== Txlna, Alpha-taxilin in Mus musculus [Q6PAM1] (entries 1 to 161 of 323) ==

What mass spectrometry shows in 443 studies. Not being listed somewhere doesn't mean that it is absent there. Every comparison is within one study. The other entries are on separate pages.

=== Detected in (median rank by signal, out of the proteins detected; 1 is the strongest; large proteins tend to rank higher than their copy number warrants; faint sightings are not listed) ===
- activated CD4+ T cells | rank 520 of 4600 (2 studies, 410 to 640)
- E0771 cells | rank 620 of 6000 (1 study)
- ML-1 cells | rank 700 of 7000 (1 study)
- B16-F10 cells | rank 720 of 7400 (1 study)
- kidney glomerulus | rank 810 of 8800 (1 study)
- posterior presomitic mesoderm | rank 790 of 7400 (1 study)
- somites | rank 840 of 7500 (1 study)
- anterior presomitic mesoderm | rank 880 of 7500 (1 study)
- Hoxb8-FL cells | rank 520 of 2600 (1 study)
- blood progenitor cells | rank 940 of 8300 (1 study)
- spermatogonia | rank 830 of 5900 (2 studies, 400 to 1300)
- tail tendon | rank 560 of 2300 (1 study)
- BV-2 cells | rank 930 of 6200 (3 studies, 540 to 2900)
- spermatocytes | rank 1000 of 7000 (1 study)
- head | rank 910 of 5800 (1 study)
- neuroblastoma tumor | rank 1100 of 8200 (2 studies, 970 to 1200)
- embryo head | rank 1100 of 7400 (1 study)
- Th2 cells | rank 1100 of 7200 (2 studies, 960 to 1200)
- hepatocytes | rank 1200 of 6600 (3 studies, 760 to 4500)
- preCFU-E bone marrow progenitors | rank 1000 of 4400 (1 study)
- cardiac endothelial cells | rank 690 of 2100 (1 study)
- neocortex | rank 1200 of 5100 (1 study)
- spinal cord neural stem cells | rank 1200 of 5400 (1 study)
- lymph node T cells | rank 1400 of 7000 (1 study)
- bone marrow inflammatory monocytes | rank 1400 of 6700 (1 study)
- embryonic fibroblasts | rank 1400 of 5900 (22 studies, middle half 1200 to 1900)
- immortalized macrophages | rank 1300 of 4900 (1 study)
- hepatoma cells | rank 1700 of 8600 (1 study)
- fibroblasts | rank 1500 of 6400 (2 studies, 940 to 2000)
- NIH-3T3 cells | rank 1300 of 4600 (8 studies, middle half 1100 to 1400)
- preMegE bone marrow progenitors | rank 1200 of 4200 (1 study)
- peritoneal exudate cells | rank 1300 of 4700 (1 study)
- MutuDC cells | rank 1500 of 6400 (1 study)
- Th17 cells | rank 1500 of 6000 (1 study)
- cytotoxic T cells | rank 1600 of 6600 (5 studies, 970 to 1700)
- tenocytes | rank 1500 of 6200 (1 study)
- pancreatic cancer organoids | rank 1400 of 5100 (1 study)
- gonadal white adipocytes | rank 1700 of 7600 (1 study)
- lung tumor | rank 1400 of 5000 (2 studies, 620 to 2200)
- mini-oocytes | rank 1500 of 6000 (1 study)
- muscle satellite cells | rank 1000 of 2700 (1 study)
- colon epithelial cells | rank 1700 of 6800 (3 studies, 1400 to 2000)
- CD8+ T cells | rank 1600 of 6700 (12 studies, middle half 1300 to 2300)
- neural progenitor cells | rank 1400 of 4600 (2 studies, 1300 to 1500)
- embryonic stem cells | rank 1400 of 5000 (24 studies, middle half 1300 to 1700)
- alveolar type 2 cells | rank 1300 of 3700 (1 study)
- leukemia stem cells | rank 1600 of 6100 (2 studies, 1500 to 1800)
- hematopoietic progenitor cells | rank 1700 of 6600 (1 study)
- KPK cells | rank 1300 of 3700 (1 study)
- activated splenocytes | rank 1500 of 5000 (1 study)
- pancreatic islets | rank 1800 of 7200 (4 studies, 1400 to 2200)
- Neuro-2a cells | rank 1800 of 6900 (3 studies, 1300 to 2100)
- sublingual gland | rank 1300 of 3900 (1 study)
- naive CD4+ T cells | rank 1400 of 4200 (2 studies, 1200 to 1600)
- right ventricle | rank 1600 of 4900 (1 study)
- MEF cells | rank 1600 of 5100 (1 study)
- Ba/F3 cells | rank 1600 of 5300 (2 studies, 1300 to 1900)
- CLU177 cells | rank 1400 of 4100 (1 study)
- KP-1 cells | rank 1400 of 3600 (1 study)
- Pfa1 cells | rank 1400 of 4100 (1 study)
- RAW264.7 cells (Mus musculus with Streptococcus suis) | rank 1200 of 2800 (1 study)
- liver sinusoidal endothelial cells | rank 1800 of 6500 (1 study)
- mast cells | rank 1800 of 6600 (1 study)
- B16 cells | rank 1700 of 5600 (1 study)
- skin | rank 1700 of 5500 (2 studies, 1300 to 2100)
- T cells | rank 1900 of 6800 (2 studies, 1500 to 2300)
- reticulocytes | rank 1000 of 1900 (1 study)
- AML cells | rank 1800 of 5600 (1 study)
- MPC3 cells | rank 1200 of 2500 (1 study)
- activated B cells | rank 2100 of 7800 (2 studies, 1300 to 2800)
- NSC-34 cells | rank 1900 of 6300 (1 study)
- gastruloids | rank 1700 of 5000 (1 study)
- Hoxb8 progenitor cells | rank 1700 of 4800 (1 study)
- N9 microglia | rank 1900 of 6300 (1 study)
- neural stem cells | rank 1600 of 4000 (3 studies, 900 to 2100)
- immortalized bone marrow-derived macrophages | rank 1800 of 5100 (3 studies, 1100 to 2500)
- T-cell blasts | rank 1600 of 4100 (1 study)
- induced regulatory T cells | rank 1500 of 3800 (1 study)
- intestine | rank 2200 of 7800 (2 studies, 1400 to 3000)
- diaphragm | rank 2000 of 6100 (1 study)
- mammary tumor cells | rank 1300 of 2700 (1 study)
- skin fibroblasts | rank 1900 of 5400 (1 study)
- pre-B cells | rank 1400 of 3100 (1 study)
- cortical neurons | rank 2000 of 6000 (5 studies, 1200 to 4200)
- cardiac outflow tract | rank 2000 of 6200 (1 study)
- blastocyst | rank 1800 of 5100 (2 studies, 1600 to 2100)
- C2C12 cells | rank 2000 of 6100 (2 studies, 1600 to 2500)
- thymus | rank 2300 of 7800 (3 studies, 2100 to 2400)
- spinal cord stem cell cultures | rank 1900 of 4900 (1 study)
- embryo | rank 2000 of 5400 (2 studies, 900 to 3000)
- kidney medullary cells | rank 1700 of 4200 (1 study)
- dorsal root ganglion | rank 2400 of 7900 (3 studies, 700 to 3200)
- lineage-negative bone marrow cells | rank 1700 of 4000 (1 study)
- bone marrow | rank 2400 of 7600 (2 studies, 2200 to 2600)
- cortical GFP-negative cells | rank 1900 of 4700 (1 study)
- podocytes | rank 2000 of 5500 (2 studies)
- skeletal muscle | rank 2200 of 6500 (3 studies, 1700 to 4100)
- bone marrow pro/pre-B cells | rank 1800 of 4200 (1 study)
- fetal liver HSPCs | rank 1700 of 3800 (1 study)
- pluripotent stem cells | rank 2300 of 7000 (1 study)
- spinal cord macrophages | rank 2500 of 8400 (1 study)
- 8-cell embryo | rank 1700 of 3900 (2 studies, 1500 to 2000)
- BMA3.1A7 cells | rank 2100 of 5500 (1 study)
- morula | rank 1800 of 4300 (2 studies, 1600 to 2000)
- testis | rank 2400 of 7200 (5 studies, 2000 to 4600)
- full-grown oocytes | rank 1700 of 3800 (2 studies, 1500 to 2000)
- pancreas | rank 2500 of 7400 (2 studies, 1400 to 3500)
- renal proximal tubule cells | rank 1300 of 2000 (1 study)
- oocytes | rank 1700 of 3700 (3 studies, 1300 to 2000)
- CD4+ T cells | rank 2400 of 7100 (7 studies, 1100 to 3300)
- MH22a cells | rank 2300 of 6300 (1 study)
- γδT17 cells | rank 2300 of 6100 (1 study)
- NCU10K cells | rank 1700 of 3600 (1 study)
- primary neurons | rank 2800 of 9200 (1 study)
- CGR8 cells | rank 2300 of 6000 (1 study)
- embryonic cerebral cortex | rank 2300 of 6200 (2 studies, 1900 to 2700)
- J774A.1 cells | rank 2300 of 5900 (1 study)
- lung | rank 2300 of 6000 (16 studies, middle half 1400 to 3200)
- glomeruli | rank 2900 of 9700 (1 study)
- bone marrow monocytes | rank 1900 of 4100 (1 study)
- 3T3-L1 adipocytes | rank 1400 of 2200 (1 study)
- cancer-associated fibroblasts | rank 2200 of 5500 (1 study)
- abscess interface (Mus musculus with Staphylococcus aureus) | rank 1400 of 2200 (1 study)
- mIMCD-3 cells | rank 2100 of 5100 (2 studies, 2100 to 2200)
- B cells | rank 2500 of 6800 (2 studies, 1900 to 3100)
- calvarial osteoblasts | rank 2100 of 4800 (1 study)
- retinal progenitor cells | rank 2100 of 4700 (1 study)
- spleen | rank 2700 of 7500 (9 studies, middle half 2000 to 2700)
- colon epithelium (Mus musculus with Citrobacter rodentium) | rank 2500 of 6300 (1 study)
- Pfa1 embryonic fibroblasts | rank 1600 of 2800 (1 study)
- Paneth cells (Mus musculus with Salmonella enterica) | rank 2100 of 4600 (1 study)
- IMG microglial cells | rank 2800 of 7700 (2 studies, 2600 to 3000)
- ovary | rank 2600 of 6900 (2 studies, 2300 to 2900)
- Hoxb8-derived macrophages | rank 2300 of 5100 (2 studies, 1900 to 2600)
- pancreatic cancer cells | rank 2700 of 7100 (1 study)
- cortical neurons (Mus musculus with West Nile virus) | rank 2200 of 4800 (1 study)
- glomerular endothelial cells | rank 2000 of 4000 (1 study)
- osteoclasts | rank 1900 of 3400 (1 study)
- peritoneal mast cells | rank 2200 of 4700 (1 study)
- cortical cultures | rank 1700 of 2700 (2 studies, 640 to 2700)
- late 2-cell embryo | rank 2400 of 5200 (2 studies, 2000 to 2700)
- Paneth cells | rank 2200 of 4600 (1 study)
- RAW264.7 cells | rank 2400 of 5300 (3 studies, 2000 to 2700)
- bone marrow-derived macrophages | rank 2600 of 6200 (7 studies, 1300 to 4100)
- mesangial cells | rank 2000 of 3500 (1 study)
- liver | rank 2500 of 5600 (51 studies, middle half 1800 to 3100)
- femur | rank 2600 of 6200 (1 study)
- colon | rank 3200 of 8800 (3 studies, 2600 to 3600)
- brain endothelial cells | rank 2000 of 3700 (2 studies, 1800 to 2300)
- natural killer cells | rank 2300 of 4600 (2 studies, 2200 to 2400)
- iKras PDAC cells | rank 2400 of 5100 (1 study)
- primary hepatocytes | rank 2400 of 4900 (2 studies, 1800 to 3000)
- muscle stem cells | rank 2600 of 5900 (2 studies, 1800 to 3400)
- cortical astrocytes | rank 2800 of 6500 (1 study)
- small intestine epithelium | rank 2400 of 4900 (1 study)
- cerebral cortex | rank 2800 of 6700 (6 studies, 1500 to 4800)
- submandibular gland | rank 2200 of 3900 (1 study)
- round spermatids | rank 2700 of 6100 (2 studies, 2500 to 3000)
- colon (Mus musculus with Citrobacter rodentium) | rank 2400 of 4700 (1 study)
- peritoneal macrophages | rank 2900 of 6800 (1 study)
- heart | rank 2500 of 5200 (6 studies, 1800 to 3700)